== Salmonella Typhimurium SL1344 proteome after 4 h with 1 mM 6-methylindole versus DMSO mock [1-186 of 559] ==

Salmonella enterica serovar Typhimurium SL1344 was grown for 4 h in LB with 0.3 M NaCl, which induces its invasion genes. Cultures received 1 mM 6-methylindole, a ring-methylated form of the gut metabolite indole, and were compared with cultures given only the DMSO vehicle. Indole and its carbon-methylated derivatives suppress the SPI-1 type III secretion system that Salmonella uses to invade epithelial cells, and at higher doses they also reduce motility and growth.

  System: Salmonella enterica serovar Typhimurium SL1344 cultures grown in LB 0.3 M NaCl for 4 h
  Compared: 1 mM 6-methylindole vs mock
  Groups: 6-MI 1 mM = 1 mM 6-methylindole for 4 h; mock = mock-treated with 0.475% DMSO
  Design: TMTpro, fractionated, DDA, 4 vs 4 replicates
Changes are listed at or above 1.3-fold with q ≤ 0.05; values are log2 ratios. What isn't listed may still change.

Of 2446 proteins compared, 256 were higher and 303 lower in “6-MI 1 mM” than in “mock”.

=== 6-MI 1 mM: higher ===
conserved hypothetical protein (ymdF): +2.0, 4/4 agree; hypothetical secreted hydrolase (FQ312003.1_prot_CBW17564.1_1468): +2.0, 4/4 agree; conserved hypothetical protein (yciG): +2.0, 4/4 agree; conserved hypothetical protein (FQ312003.1_prot_CBW19108.1_3016): +1.9, 4/4 agree; outer membrane protein (FQ312003.1_prot_CBW17554.1_1458): +1.9, 4/4 agree; conserved hypothetical protein (FQ312003.1_prot_CBW17538.1_1442): +1.8, 4/4 agree; hypothetical exported protein (FQ312003.1_prot_CBW17132.1_1033): +1.7, 3/3 agree; manganese superoxide dismutase (sodA): +1.6, 4/4 agree; Regulation of MDR efflux (ramR): +1.5, 4/4 agree; acriflavine resistance protein E (protein envc) (acrE): +1.4, 4/4 agree; probable TonB-dependent receptor YncD precursor (yncD): +1.3, 4/4 agree; ribonucleoside-diphosphate reductase 2 alpha chain (nrdE): +1.3, 4/4 agree; Glutarate 2-hydroxylase (glaH): +1.3, 4/4 agree; hypothetical lipoprotein (spr): +1.3, 2/2 agree; aconitate hydratase 1 (citrate hydro-lyase 1) (acnA): +1.2, 4/4 agree; outer membrane protein x precursor (ompX): +1.2, 4/4 agree; acriflavin resistance protein A precursor (acrA): +1.2, 4/4 agree; conserved hypothetical protein (yhbO): +1.2, 4/4 agree; lysine decarboxylase (cadA): +1.2, 4/4 agree; succinate-semialdehyde dehydrogenase (gabD): +1.2, 4/4 agree; methyl viologen resistance protein SmvA (smvA): +1.2, 3/3 agree; arginine N-succinyltransferase (astA): +1.1, 3/3 agree; hypothetical membrane protein (FQ312003.1_prot_CBW17291.1_1192): +1.1, 4/4 agree; conserved hypothetical protein (yebE): +1.1, 4/4 agree.
conserved hypothetical protein (sufD): +1.1, 4/4 agree; histidine ammonia-lyase (hutH): +1.1, 4/4 agree; hypothetical GAB DTP gene cluster repressor (ygaF): +1.1, 4/4 agree; phosphopentomutase (deoB): +1.1, 4/4 agree; large (alpha) subunit of th (fadB): +1.1, 4/4 agree; hypothetical exported protein (FQ312003.1_prot_CBW20265.1_4178): +1.1, 4/4 agree; hypothetical hydrolase (yecD): +1.1, 4/4 agree; fructose-bisphosphate aldolase class I (fbaB): +1.1, 4/4 agree; Acetylornithine/succinyldiaminopimelate aminotransferase (argDa): +1.1, 4/4 agree; hypothetical aldehyde dehydrogenase (FQ312003.1_prot_CBW20539.1_4453): +1.1, 4/4 agree; conserved hypothetical protein (yigI): +1.1, 4/4 agree; possible ATP-binding protein (FQ312003.1_prot_CBW17611.1_1515): +1.1, 4/4 agree; catalase (katN): +1.1, 4/4 agree; hypothetical exported protein (FQ312003.1_prot_CBW18868.1_2776): +1.1, 4/4 agree; potassium-transporting ATPase B chain (kdpB): +1.1, 4/4 agree; hypothetical ABC transporter ATP/GTP-binding protein (FQ312003.1_prot_CBW17516.1_1420): +1.1, 4/4 agree; conserved hypothetical protein (yfhP): +1.0, 4/4 agree; conserved hypothetical protein (FQ312003.1_prot_CBW17874.1_1779): +1.0, 4/4 agree; small (beta) subunit of the fatty acid-oxidizi (fadA): +1.0, 4/4 agree; enterobactin synthetase component F (entF): +1.0, 4/4 agree; Trehalose-phosphate phosphatase (otsB): +1.0, 4/4 agree; hypothetical zinc-dependant alcohol dehydrogenase (ybdR): +1.0, 4/4 agree; hypothetical decarboxylase (FQ312003.1_prot_CBW18475.1_2382): +1.0, 4/4 agree; Putative periplasmic protein (osmY): +1.0, 4/4 agree.
succinylglutamic semialdehyde dehydrogenase (astD): +1.0, 4/4 agree; oxygen-insensitive NAD(P)H nitroreductase (nfnB): +1.0, 4/4 agree; exported protein (FQ312003.1_prot_CBW17339.1_1240): +1.0, 4/4 agree; conserved hypothetical protein (yciE): +1.0, 4/4 agree; 2,3-dihydroxybenzoate-AMP ligase (entE): +1.0, 3/3 agree; hypothetical ABC transporter periplasmic binding protein (FQ312003.1_prot_CBW17518.1_1422): +1.0, 4/4 agree; probable secreted protein (SPI-6 associated) (sciZ): +0.9, 4/4 agree; conserved hypothetical protein (FQ312003.1_prot_CBW17292.1_1193): +0.9, 4/4 agree; Hypothetical UPF0312 protein <ORFName> precursor. (yceI): +0.9, 4/4 agree; respiratory nitrate reductase 2 beta chain (narY): +0.9, 4/4 agree; alcohol dehydrogenase (adhP): +0.9, 4/4 agree; conserved hypothetical protein (yqjH): +0.9, 4/4 agree; hypothetical gentisate 1,2-dioxygenase (FQ312003.1_prot_CBW18251.1_2157): +0.9, 4/4 agree; 4-aminobutyrate aminotransferase (gabT): +0.9, 4/4 agree; conserved hypothetical protein (ydiU): +0.9, 4/4 agree; HlyD-family secretion protein (FQ312003.1_prot_CBW16892.1_793): +0.9, 4/4 agree; conserved hypothetical protein (yaiA): +0.9, 2/2 agree; conserved hypothetical protein (FQ312003.1_prot_CBW18011.2_1916): +0.8, 4/4 agree; hypothetical hydrolase (FQ312003.1_prot_CBW17584.1_1488): +0.8, 4/4 agree; conserved hypothetical protein (ybhB): +0.8, 4/4 agree; pyruvate dehydrogenase (poxB): +0.8, 4/4 agree; serine/threonine protein kinase (rodA): +0.8, 4/4 agree; acriflavin resistance protein B (acrB): +0.8, 4/4 agree; respiratory nitrate reductase 2 alpha chain (narZ): +0.8, 4/4 agree.
urocanate hydratase (hutU): +0.8, 4/4 agree; conserved hypothetical protein (yciF): +0.8, 4/4 agree; respiratory nitrate reductase 1 beta chain (narH): +0.8, 4/4 agree; hypothetical glutamate dehydrogenase (FQ312003.1_prot_CBW17818.1_1723): +0.8, 4/4 agree; hypothetical ABC transport ATP-binding subunit (sufC): +0.8, 4/4 agree; hypothetical n-hydroxybenzoate hydroxylase (FQ312003.1_prot_CBW18248.1_2154): +0.8, 4/4 agree; hypothetical ion-channel protein (FQ312003.1_prot_CBW18476.1_2383): +0.8, 4/4 agree; cytoplasmic trehalase (treF): +0.8, 4/4 agree; hypothetical oxidoreductase (yohF): +0.8, 4/4 agree; catalase HPII (katE): +0.8, 4/4 agree; hypothetical glutathione peroxidase/vitamin B12 transport periplasmic protein BtuE (btuE): +0.8, 4/4 agree; conserved hypothetical protein (sufB): +0.8, 4/4 agree; Transaldolase (tal): +0.7, 4/4 agree; succinylarginine dihydrolase (astB): +0.7, 4/4 agree; protease DO precursor (htrA): +0.7, 4/4 agree; hypothetical NADP-dependent oxidoreductase (yncB): +0.7, 4/4 agree; glycogen debranching protein (FQ312003.1_prot_CBW17583.1_1487): +0.7, 4/4 agree; respiratory nitrate reductase 1 alpha chain (narG): +0.7, 4/4 agree; conserved hypothetical protein (ybaW): +0.7, 4/4 agree; hypothetical ABC transporter ATP-binding protein (yojI): +0.7, 4/4 agree; hypothetical exported protein (ycfS): +0.7, 4/4 agree.

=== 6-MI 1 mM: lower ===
type III secretion-associated chaperone (sicA): -4.1, 4/4 agree; pathogenicity island 1 Type III secretion system effector protein (sipB): -4.0, 4/4 agree; Cell invasion protein SipA (sipA): -3.4, 4/4 agree; surface presentation of antigens protein (associated with type III secretion and virulence) (invJ): -3.4, 4/4 agree; surface presentation of antigens protein (associated with type III secretion and virulence) (spaO): -3.4, 4/4 agree; Type III secretion system effector protein SopA-required for invasion and bacterial escape from the SCV (sopA): -3.3, 4/4 agree; probable aspartate racemase (FQ312003.1_prot_CBW20529.1_4443): -3.2, 4/4 agree; sopB: -3.1, 4/4 agree; SPI-1 type 3 secretion system translocon protein SctB (sctB1): -2.9, 4/4 agree; pathogenicity island 1 Type III secretion system apparatus-part of the Translocon (sipD): -2.6, 4/4 agree; secretory apparatus of type III secretion system (invA): -2.5, 4/4 agree; type III secretion apparatus component (prgH): -2.5, 4/4 agree; hypothetical type-I secretion protein (siiC): -2.5, 4/4 agree; type III secretion system apparatus (prgI): -2.5, 4/4 agree; SPI-1 type 3 secretion system stator protein (sctL1): -2.4, 4/4 agree; propanediol utilization ferredoxin (pduS): -2.4, 2/2 agree; Type III secretion system effector protein, invasion-associated secreted protein-by rearranging the actin cytoskeleton and disrupting tight junctions (sopE): -2.3, 2/2 agree; Type III secretion system effector protein-involved in bacterial invasion, also promotes secretion or accumulation of fluid (sopD): -2.3, 3/3 agree; putrescine-ornithine antiporter (potE): -2.3, 2/2 agree; diol dehydratase small subunit (pduE): -2.3, 4/4 agree; hypothetical integral membrane protein (siiB): -2.3, 4/4 agree; SPI-1 type 3 secretion system pilotin (invH): -2.3, 4/4 agree; secretory apparatus ATP synthase (associated with virulence) (invC): -2.3, 4/4 agree.
hypothetical outer membrane protein (FQ312003.1_prot_CBW17359.1_1260): -2.2, 4/4 agree; chaperone protein for type III secretion system effectors (invB): -2.2, 4/4 agree; large repetitive protein (siiE): -2.2, 4/4 agree; hypothetical propanediol utilization protein PduB (pduB): -2.1, 4/4 agree; hypothetical anaerobic C4 dicarboxylate membrane transport protein (FQ312003.1_prot_CBW19658.1_3568): -2.1, 4/4 agree; Type III secretion system effector protein, Inhibits Cdc42 and Ra (sptP): -2.1, 4/4 agree; invasion protein regulator (hilA): -2.0, 4/4 agree; propionate kinase (tdcD): -2.0, 4/4 agree; cytochrome c-type protein (torC): -2.0, 4/4 agree; Transcriptional regulator SirC (sirC): -2.0, 2/2 agree; probable hydrogenase-2 cytochrome b subunit (hybB): -2.0, 2/2 agree; type III secretion system secretory apparatus (invG): -1.9, 4/4 agree; glycerol dehydratase large subunit (dhaB): -1.9, 4/4 agree; trimethylamine-N-oxide reductase precursor (torA): -1.9, 4/4 agree; hypothetical membrane protein (yjiH): -1.8, 4/4 agree; catabolic threonine dehydratase (tdcB): -1.8, 4/4 agree; Type III secretion system effector protein, leucine rich repeat-Acts as a ubiquitin ligase for thioredoxin. Also targets the ERdj3 chaperone of mammalian cells (slrP): -1.8, 4/4 agree; cytochrome c-type protein NapB precursor (napB): -1.8, 3/3 agree; sirohydrochlorin cobaltochelatase (ec 4.99.1.3) (cbiK): -1.7, 4/4 agree; diol dehydratase medium subunit (pduD): -1.7, 4/4 agree; hypothetical protein (FQ312003.1_prot_CBW19211.1_3119): -1.6, 4/4 agree; hydrogenase-2 small chain protein (hypO): -1.6, 4/4 agree; hypothetical bacteriophage lipoprotein (FQ312003.1_prot_CBW17060.1_961): -1.5, 4/4 agree.
hydrogenase-2 component protein (hybD): -1.5, 4/4 agree; cytochrome C-type biogenesis protein (ccmF2): -1.5, 4/4 agree; propanediol utilization protein (pduJ): -1.5, 3/3 agree; type III secretion system secretory apparatus (spaP): -1.5, 3/3 agree; hypothetical propanediol utilization protein (pduA): -1.5, 4/4 agree; possible methyltransferase (FQ312003.1_prot_CBW17663.1_1567): -1.5, 4/4 agree; propanediol utilization protein (pduG): -1.5, 4/4 agree; transcriptional activator CaiF (caiF): -1.5, 2/2 agree; dimethyl sulfoxide reductase (FQ312003.1_prot_CBW18593.2_2501): -1.5, 4/4 agree; motility protein A (motA): -1.5, 4/4 agree; probable cytochrome c peroxidase (yhjA): -1.5, 4/4 agree; cell invasion protein (pipC): -1.4, 4/4 agree; hypothetical anaerobic dimethyl sulfoxide reductase chain A (FQ312003.1_prot_CBW20329.1_4242): -1.4, 4/4 agree; hypothetical dimethyl sulphoxide reductase subunit (dmsA1): -1.4, 4/4 agree; ketol-acid reductoisomerase (ilvC): -1.3, 4/4 agree; protoheme transport protein (ccmC2): -1.3, 2/2 agree; hydrogenase-2 small subunit (hybA): -1.3, 4/4 agree; hypothetical receptor/regulator protein (FQ312003.1_prot_CBW18385.1_2291): -1.3, 4/4 agree; flagellar protein FliS (fliS): -1.3, 4/4 agree; hydrogenase-2 large subunit (hybC): -1.3, 4/4 agree; anaerobic dimethyl sulfoxide reductase chain C (dmsC): -1.3, 4/4 agree; type III secretion system apparatus (prgK): -1.2, 4/4 agree; arginine deiminase (FQ312003.1_prot_CBW20485.1_4399): -1.2, 4/4 agree.
anaerobic C4-dicarboxylate transporter (dcuA): -1.2, 4/4 agree; cobalt-precorrin-2 C(20)-methyltransferase (cbiL): -1.2, 4/4 agree; hydrogenase isoenzymes formation protein HypC (hypC): -1.2, 2/2 agree; FliZ protein (fliZ): -1.2, 4/4 agree; hypothetical membrane protein (FQ312003.1_prot_CBW19663.1_3573): -1.2, 4/4 agree; anaerobic dimethyl sulfoxide reductase chain B (dmsB): -1.2, 4/4 agree; flagellin (fljB): -1.2, 4/4 agree; hypothetical lipopolysaccharide modification protein (yfbG): -1.2, 4/4 agree; serine transporter (sdaC): -1.2, 4/4 agree; cysteine synthase B (cysM): -1.2, 2/2 agree; flagellin (fliC): -1.1, 4/4 agree; anaerobic dimethyl sulfoxide reductase chain A (dmsA): -1.1, 4/4 agree; outer membrane protein F precursor (ompF): -1.1, 4/4 agree; asparagine synthetase A (asnA): -1.1, 4/4 agree; outer membrane invasion protein (PagC) (pagC): -1.1, 2/2 agree; cytochrome c-type protein NapC (napC): -1.1, 2/2 agree; cobalamin biosynthesis protein (cbiG): -1.1, 4/4 agree; hypothetical dimethyl sulphoxide reductase subunit (dmsA2): -1.1, 4/4 agree; carbamate kinase (FQ312003.1_prot_CBW20484.1_4398): -1.1, 4/4 agree; hypothetical transporter (FQ312003.1_prot_CBW17398.1_1299): -1.1, 3/3 agree; probable isoaspartyl dipeptidase (iadA): -1.1, 4/4 agree; outer membrane protein (ompN): -1.1, 4/4 agree; precorrin-4 C11-methyltransferase (cbiF): -1.1, 4/4 agree.
probable nitrate reductase (napA): -1.1, 4/4 agree.

SPI-1 secretion apparatus proteins, chaperones and effectors (SicA, SipB, SipA, InvJ, SpaO, SopA, SopB) show the steepest losses. Propanediol utilization proteins (PduB, PduE, PduS) also fall. Among the rises are the AcrAB and AcrEF efflux components (AcrA, AcrE), the efflux regulator RamR and manganese superoxide dismutase SodA, a pattern that fits a chemical and oxidative stress response. At this dose some changes may reflect slower growth as well as a specific effect of the compound.